Title: Staphylococcus aureus SAOUHSC_01698, CRM domain-containing protein

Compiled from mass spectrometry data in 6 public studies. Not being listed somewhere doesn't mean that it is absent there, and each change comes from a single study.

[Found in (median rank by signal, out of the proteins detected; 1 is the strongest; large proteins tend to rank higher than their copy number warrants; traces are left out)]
- cultured cells; rank 520 of 1500 (5 studies, 370 to 810)

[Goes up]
- monensin-resistant mutant 2 vs susceptible parent strain, in Staphylococcus aureus USA300 JE2 strains grown in Mueller-Hinton broth: 1.4× (n=2)
- monensin-resistant mutant 3 vs susceptible parent strain, in Staphylococcus aureus USA300 JE2 strains grown in Mueller-Hinton broth: 1.4× (n=2)
- monensin-resistant mutant 4 vs susceptible parent strain, in Staphylococcus aureus USA300 JE2 strains grown in Mueller-Hinton broth: 1.4× (n=2)